== narW (Probable nitrate reductase molybdenum cofactor assembly chaperone NarW) in Escherichia coli ==

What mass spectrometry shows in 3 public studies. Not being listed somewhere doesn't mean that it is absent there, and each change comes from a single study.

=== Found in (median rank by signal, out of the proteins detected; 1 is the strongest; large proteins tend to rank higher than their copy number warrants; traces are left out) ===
* cultured cells; #1300 of 2100 (1 study)
* biofilm; #1600 of 2500 (1 study)

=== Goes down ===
* nanopillar surface NW-850-5 vs smooth titanium control surface, in Escherichia coli K12 cells recovered from titanium discs after 24 h: 1.8x (n=3)